**DG 18:3_18:2**

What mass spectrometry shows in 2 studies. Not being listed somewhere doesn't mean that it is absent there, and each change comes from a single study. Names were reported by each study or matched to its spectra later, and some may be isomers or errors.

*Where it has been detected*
• bone (Homo sapiens)  1 study
• liver (Mus musculus)  1 study

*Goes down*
• liver of chow-fed mice | hepatocyte-specific Fitm2 knockout vs floxed control | 2.1x (n=5)